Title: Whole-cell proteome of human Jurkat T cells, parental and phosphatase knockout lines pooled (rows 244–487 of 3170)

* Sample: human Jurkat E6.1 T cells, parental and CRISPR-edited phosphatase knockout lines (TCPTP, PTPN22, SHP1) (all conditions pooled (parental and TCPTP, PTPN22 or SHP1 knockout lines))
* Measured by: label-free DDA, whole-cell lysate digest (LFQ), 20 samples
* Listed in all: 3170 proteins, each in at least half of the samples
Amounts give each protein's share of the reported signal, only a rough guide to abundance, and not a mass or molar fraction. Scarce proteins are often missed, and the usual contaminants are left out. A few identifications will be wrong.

* RPL3 (Large ribosomal subunit protein uL3) | 0.078%
* RALY (RNA-binding protein Raly) | 0.078%
* BOLA2 (BolA-like protein 2) | 0.078%
* HMGB2 (High mobility group protein B2) | 0.077%
* PABPC1 (Polyadenylate-binding protein 1) | 0.077%
* TPM4 (Tropomyosin alpha-4 chain) | 0.076%
* CANX (Calnexin) | 0.076%
* SNRPD1 (Small nuclear ribonucleoprotein Sm D1) | 0.076%
* RPL38 (Large ribosomal subunit protein eL38) | 0.076%
* PFDN2 (Prefoldin subunit 2) | 0.076%
* ELAVL1 (ELAV-like protein 1) | 0.075%
* ATIC (Bifunctional purine biosynthesis protein ATIC) | 0.075%
* SNU13 (NHP2-like protein 1) | 0.075%
* TPT1 (Translationally-controlled tumor protein) | 0.075%
* SLC25A3 (Solute carrier family 25 member 3) | 0.075%
* ACOT7 (Cytosolic acyl coenzyme A thioester hydrolase) | 0.074%
* RBM8A (RNA-binding protein 8A) | 0.074%
* IPO5 (Importin-5) | 0.074%
* CBX3 (Chromobox protein homolog 3) | 0.074%
* GANAB (Neutral alpha-glucosidase AB) | 0.073%
* TBCA (Tubulin-specific chaperone A) | 0.073%
* CDC42 (Cell division control protein 42 homolog) | 0.073%
* RPL28 (Large ribosomal subunit protein eL28) | 0.073%, found in 18 of 20
* MAT2A (S-adenosylmethionine synthase isoform type-2) | 0.073%
* SRSF7 (Serine/arginine-rich splicing factor 7) | 0.073%
* RPL5 (Large ribosomal subunit protein uL18) | 0.072%
* TALDO1 (Transaldolase) | 0.072%
* PSMD13 (26S proteasome non-ATPase regulatory subunit 13) | 0.072%
* PSMB1 (Proteasome subunit beta type-1) | 0.072%
* HARS1 (Histidine--tRNA ligase, cytoplasmic) | 0.072%
* HSPA4 (Heat shock 70 kDa protein 4) | 0.071%
* HNRNPR (Heterogeneous nuclear ribonucleoprotein R) | 0.071%
* RPL7 (Large ribosomal subunit protein uL30) | 0.071%
* RPS9 (Small ribosomal subunit protein uS4) | 0.07%
* DBI (Acyl-CoA-binding protein) | 0.07%
* B4DLN1 (Mitochondrial dicarboxylate carrier) | 0.07%
* PSAP (Prosaposin) | 0.07%
* RBM3 (RNA-binding protein 3) | 0.07%
* EIF3F (Eukaryotic translation initiation factor 3 subunit F) | 0.07%
* NELFB (Negative elongation factor B) | 0.069%
* PRKCSH (Glucosidase 2 subunit beta) | 0.069%
* APRT (Adenine phosphoribosyltransferase) | 0.069%
* PRDX6 (Peroxiredoxin-6) | 0.069%
* TXN (Thioredoxin) | 0.069%
* GMPS (GMP synthase [glutamine-hydrolyzing]) | 0.069%
* NASP (Nuclear autoantigenic sperm protein) | 0.069%
* PHB1 (Prohibitin 1) | 0.068%
* PSMA1 (Proteasome subunit alpha type-1) | 0.068%
* ACLY (ATP-citrate synthase) | 0.068%
* SNRPG/SNRPGP15 (Small nuclear ribonucleoprotein G) | 0.068%
* MYL1/MYL3 (Myosin light chain 1/3, skeletal muscle isoform) | 0.067%
* G3BP1 (Ras GTPase-activating protein-binding protein 1) | 0.067%
* SRSF1 (Serine/arginine-rich splicing factor 1) | 0.067%
* PSMB4 (Proteasome subunit beta type-4) | 0.067%
* ESD (S-formylglutathione hydrolase) | 0.066%
* RAB7A (Ras-related protein Rab-7a) | 0.066%
* RPL15 (Large ribosomal subunit protein eL15) | 0.066%
* SNRPB/SNRPN (Small nuclear ribonucleoprotein-associated proteins B and B') | 0.066%
* IQGAP1 (Ras GTPase-activating-like protein IQGAP1) | 0.066%
* FDPS (Farnesyl pyrophosphate synthase) | 0.065%
* CDK6 (Cyclin-dependent kinase 6) | 0.065%
* ATP5MF (ATP synthase F(0) complex subunit f, mitochondrial) | 0.065%
* UBE2N/UBE2NL (Ubiquitin-conjugating enzyme E2 N) | 0.065%
* CSTB (Cystatin-B) | 0.065%
* UBE2V2 (Ubiquitin-conjugating enzyme E2 variant 2) | 0.065%
* EIF3M (Eukaryotic translation initiation factor 3 subunit M) | 0.065%
* SNRPD2 (Small nuclear ribonucleoprotein Sm D2) | 0.064%
* RPL19 (Large ribosomal subunit protein eL19) | 0.064%
* MTHFD1 (C-1-tetrahydrofolate synthase, cytoplasmic) | 0.064%
* RPS13 (Small ribosomal subunit protein uS15) | 0.064%
* DDX17 (Probable ATP-dependent RNA helicase DDX17) | 0.063%
* PPIB (Peptidyl-prolyl cis-trans isomerase B) | 0.063%
* AHCY (Adenosylhomocysteinase) | 0.063%
* RPL17 (Large ribosomal subunit protein uL22) | 0.063%
* PSMA4 (Proteasome subunit alpha type-4) | 0.063%
* HNRNPDL (Heterogeneous nuclear ribonucleoprotein D-like) | 0.063%
* SNRPF (Small nuclear ribonucleoprotein F) | 0.062%
* RPL8 (Large ribosomal subunit protein uL2) | 0.062%
* RPL14 (Large ribosomal subunit protein eL14) | 0.062%
* MATR3 (Matrin-3) | 0.062%
* HNRNPH3 (Heterogeneous nuclear ribonucleoprotein H3) | 0.061%
* EZR (Ezrin) | 0.061%
* PSMD7 (26S proteasome non-ATPase regulatory subunit 7) | 0.061%
* RPL7A (Large ribosomal subunit protein eL8) | 0.061%
* NIPSNAP1 (Protein NipSnap homolog 1) | 0.061%
* FLNA (Filamin-A) | 0.061%
* RPL36 (Large ribosomal subunit protein eL36) | 0.06%
* COX5A (Cytochrome c oxidase subunit 5A, mitochondrial) | 0.06%
* TXNRD1 (Thioredoxin reductase 1, cytoplasmic) | 0.06%
* SKP1 (S-phase kinase-associated protein 1) | 0.06%
* ATP5PF (ATP synthase peripheral stalk subunit F6, mitochondrial) | 0.06%
* RAB11B (Ras-related protein Rab-11B) | 0.06%
* MCM3 (DNA replication licensing factor MCM3) | 0.06%
* ILF3 (Interleukin enhancer-binding factor 3) | 0.06%
* PARP1 (Poly [ADP-ribose] polymerase 1) | 0.06%
* MCM2 (DNA replication licensing factor MCM2) | 0.059%
* ARPC4 (Actin-related protein 2/3 complex subunit 4) | 0.059%
* PSME1 (Proteasome activator complex subunit 1) | 0.059%
* PNP (Purine nucleoside phosphorylase) | 0.059%
* CAPZB (F-actin-capping protein subunit beta) | 0.059%
* RPS14 (Small ribosomal subunit protein uS11) | 0.057%
* PSMA3 (Proteasome subunit alpha type-3) | 0.057%
* SHMT2 (Serine hydroxymethyltransferase, mitochondrial) | 0.057%
* VDAC3 (Non-selective voltage-gated ion channel VDAC3) | 0.057%
* UBE2L3 (Ubiquitin-conjugating enzyme E2 L3) | 0.057%
* DAZAP1 (DAZ-associated protein 1) | 0.057%
* PEBP1 (Phosphatidylethanolamine-binding protein 1) | 0.057%
* NUDT21 (Cleavage and polyadenylation specificity factor subunit 5) | 0.057%
* SPTBN1 (Spectrin beta chain, non-erythrocytic 1) | 0.057%
* ATP5PB (ATP synthase peripheral stalk subunit b, mitochondrial) | 0.057%
* MCM4 (DNA replication licensing factor MCM4) | 0.056%
* FARSA (Phenylalanine--tRNA ligase alpha subunit) | 0.056%
* RPL4 (Large ribosomal subunit protein uL4) | 0.056%
* TP53RK (EKC/KEOPS complex subunit TP53RK) | 0.056%
* SNRPC (U1 small nuclear ribonucleoprotein C) | 0.056%
* USP14 (Ubiquitin carboxyl-terminal hydrolase 14) | 0.056%
* SPTAN1 (Spectrin alpha chain, non-erythrocytic 1) | 0.056%
* RPL10 (Large ribosomal subunit protein uL16) | 0.056%
* SF3B4 (Splicing factor 3B subunit 4) | 0.056%
* SSRP1 (FACT complex subunit SSRP1) | 0.055%
* MAPRE1 (Microtubule-associated protein RP/EB family member 1) | 0.055%
* GSTO1 (Glutathione S-transferase omega-1) | 0.055%
* EIF2S3/EIF2S3B (Eukaryotic translation initiation factor 2 subunit 3) | 0.055%
* KHDRBS1 (KH domain-containing, RNA-binding, signal transduction-associated protein 1) | 0.055%
* DYNLL1 (Dynein light chain 1, cytoplasmic) | 0.055%
* YWHAH (14-3-3 protein eta) | 0.054%
* PDIA4 (Protein disulfide-isomerase A4) | 0.054%
* HAT1 (Histone acetyltransferase type B catalytic subunit) | 0.054%
* CAPRIN1 (Caprin-1) | 0.054%
* PSMA2 (Proteasome subunit alpha type-2) | 0.054%
* PSMA7 (Proteasome subunit alpha type-7) | 0.054%
* TRA2B (Transformer-2 protein homolog beta) | 0.054%
* ABCE1 (ATP-binding cassette sub-family E member 1) | 0.054%
* EIF3B (Eukaryotic translation initiation factor 3 subunit B) | 0.054%
* RAB1A (Ras-related protein Rab-1A) | 0.053%
* ILF2 (Interleukin enhancer-binding factor 2) | 0.053%
* CAND1 (Cullin-associated NEDD8-dissociated protein 1) | 0.053%
* RPN1 (Dolichyl-diphosphooligosaccharide--protein glycosyltransferase subunit 1) | 0.053%
* EIF1/EIF1B (Eukaryotic translation initiation factor 1) | 0.052%
* MZB1 (Marginal zone B- and B1-cell-specific protein) | 0.052%
* DDX39A (ATP-dependent RNA helicase DDX39A) | 0.052%
* ACTR2 (Actin-related protein 2) | 0.052%
* KARS1 (Lysine--tRNA ligase) | 0.052%
* RPL18A (Large ribosomal subunit protein eL20) | 0.052%
* SEPTIN6 (Septin-6) | 0.052%
* PRMT1 (Protein arginine N-methyltransferase 1) | 0.052%
* RPL31 (Large ribosomal subunit protein eL31) | 0.052%
* EIF3I (Eukaryotic translation initiation factor 3 subunit I) | 0.052%
* CLNS1A (Methylosome subunit pICln) | 0.052%
* PHGDH (D-3-phosphoglycerate dehydrogenase) | 0.051%
* RAC1/RAC3 (Ras-related C3 botulinum toxin substrate 1) | 0.051%
* RPL35A (Large ribosomal subunit protein eL33) | 0.051%
* MCM6 (DNA replication licensing factor MCM6) | 0.051%
* SEPTIN9 (Septin-9) | 0.051%
* PSMD2 (26S proteasome non-ATPase regulatory subunit 2) | 0.051%
* PFKP (ATP-dependent 6-phosphofructokinase, platelet type) | 0.051%
* PTPRC (Receptor-type tyrosine-protein phosphatase C) | 0.051%
* HDGF (Hepatoma-derived growth factor) | 0.051%
* SF3B3 (Splicing factor 3B subunit 3) | 0.051%
* P4HB (Protein disulfide-isomerase) | 0.051%
* SNRPA (U1 small nuclear ribonucleoprotein A) | 0.05%
* CDC37 (Hsp90 co-chaperone Cdc37) | 0.05%
* CARHSP1 (Calcium-regulated heat-stable protein 1) | 0.05%
* RPL10A (Large ribosomal subunit protein uL1) | 0.049%
* EIF4H (Eukaryotic translation initiation factor 4H) | 0.049%
* RHOA (Transforming protein RhoA) | 0.049%
* JPT1 (Jupiter microtubule associated homolog 1) | 0.049%
* DDX21 (Nucleolar RNA helicase 2) | 0.048%
* GNB1 (Guanine nucleotide-binding protein G(I)/G(S)/G(T) subunit beta-1) | 0.048%
* ACTN4 (Alpha-actinin-4) | 0.048%
* FH (Fumarate hydratase, mitochondrial) | 0.048%
* PRPF40A (Pre-mRNA-processing factor 40 homolog A) | 0.048%
* EIF2S1 (Eukaryotic translation initiation factor 2 subunit 1) | 0.048%
* KPNA2 (Importin subunit alpha-1) | 0.048%
* RUVBL1 (RuvB-like 1) | 0.048%
* RCC2 (Protein RCC2) | 0.048%
* DBN1 (Drebrin) | 0.048%
* APEX1 (DNA repair nuclease/redox regulator APEX1) | 0.048%
* DIAPH1 (Protein diaphanous homolog 1) | 0.048%
* YWHAG (14-3-3 protein gamma) | 0.048%
* PIH1D1 (PIH1 domain-containing protein 1) | 0.048%, found in 18 of 20
* H1-10 (Histone H1.10) | 0.047%
* CNN2 (Calponin-2) | 0.047%
* VAT1 (Synaptic vesicle membrane protein VAT-1 homolog) | 0.047%
* AKR1B1 (Aldo-keto reductase family 1 member B1) | 0.047%
* CTSD (Cathepsin D) | 0.047%
* TLN1 (Talin-1) | 0.047%
* HDAC1 (Histone deacetylase 1) | 0.047%
* PRDX5 (Peroxiredoxin-5, mitochondrial) | 0.047%
* PSMB6 (Proteasome subunit beta type-6) | 0.046%, found in 18 of 20
* SERPINH1 (Serpin H1) | 0.046%
* FBL (rRNA 2'-O-methyltransferase fibrillarin) | 0.046%
* MCM7 (DNA replication licensing factor MCM7) | 0.046%
* LUC7L3 (Luc7-like protein 3) | 0.046%
* CAPG (Macrophage-capping protein) | 0.046%
* PRPF19 (Pre-mRNA-processing factor 19) | 0.046%
* ECH1 (Delta(3,5)-Delta(2,4)-dienoyl-CoA isomerase, mitochondrial) | 0.046%
* RB1 (Retinoblastoma-associated protein) | 0.046%
* EIF3C/EIF3CL (Eukaryotic translation initiation factor 3 subunit C) | 0.045%
* FAU (Ubiquitin-like FUBI-ribosomal protein eS30 fusion protein) | 0.045%, found in 19 of 20
* RPL27 (Large ribosomal subunit protein eL27) | 0.045%
* RCC1 (Regulator of chromosome condensation) | 0.045%
* COPS2 (COP9 signalosome complex subunit 2) | 0.045%
* ARPC5 (Actin-related protein 2/3 complex subunit 5) | 0.045%
* PRDX2 (Peroxiredoxin-2) | 0.045%
* DDX3X/DDX3Y (ATP-dependent RNA helicase DDX3X) | 0.044%
* MDH1 (Malate dehydrogenase, cytoplasmic) | 0.044%
* HNRNPUL2 (Heterogeneous nuclear ribonucleoprotein U-like protein 2) | 0.044%
* TUBA1C (Tubulin alpha-1C chain) | 0.044%
* RPA2 (Replication protein A 32 kDa subunit) | 0.044%
* PHB2 (Prohibitin-2) | 0.044%
* MYH14 (Myosin-14) | 0.044%, found in 19 of 20
* RPS26/RPS26P11 (Small ribosomal subunit protein eS26) | 0.044%
* GOT2 (Aspartate aminotransferase, mitochondrial) | 0.044%
* LASP1 (LIM and SH3 domain protein 1) | 0.044%
* PFDN1 (Prefoldin subunit 1) | 0.043%
* CDK1 (Cyclin-dependent kinase 1) | 0.043%
* API5 (Apoptosis inhibitor 5) | 0.043%
* LRRC59 (Leucine-rich repeat-containing protein 59) | 0.043%
* SF3B6 (Splicing factor 3B subunit 6) | 0.043%
* RPL26L1/RPL26 (Ribosomal protein uL24-like) | 0.043%
* SEC13 (Protein SEC13 homolog) | 0.043%
* NOLC1 (Nucleolar and coiled-body phosphoprotein 1) | 0.043%
* MAGOH (Protein mago nashi homolog) | 0.042%
* ANP32E (Acidic leucine-rich nuclear phosphoprotein 32 family member E) | 0.042%
* POLR2H (DNA-directed RNA polymerases I, II, and III subunit RPABC3) | 0.042%
* RPL35 (Large ribosomal subunit protein uL29) | 0.042%
* GDI1 (Rab GDP dissociation inhibitor alpha) | 0.042%
* RPS16 (Small ribosomal subunit protein uS9) | 0.042%
* SYNCRIP (Heterogeneous nuclear ribonucleoprotein Q) | 0.042%
* GSR (Glutathione reductase, mitochondrial) | 0.042%
* SF3B1 (Splicing factor 3B subunit 1) | 0.042%
* PAFAH1B3 (Platelet-activating factor acetylhydrolase IB subunit alpha1) | 0.042%
* FERMT3 (Fermitin family homolog 3) | 0.041%
* ATP5F1C (ATP synthase F(1) complex subunit gamma, mitochondrial) | 0.041%
* NARS1 (Asparagine--tRNA ligase, cytoplasmic) | 0.041%
* SRSF10 (Serine/arginine-rich splicing factor 10) | 0.041%
* RPL36AL/RPL36A (Ribosomal protein eL42-like) | 0.041%
* PSAT1 (Phosphoserine aminotransferase) | 0.041%
* SUPT16H (FACT complex subunit SPT16) | 0.041%
* CSNK2A1/CSNK2A3 (Casein kinase II subunit alpha) | 0.041%
* ACAT1 (Acetyl-CoA acetyltransferase, mitochondrial) | 0.041%
* RPL34 (Large ribosomal subunit protein eL34) | 0.041%, found in 18 of 20
* GART (Trifunctional purine biosynthetic protein adenosine-3) | 0.041%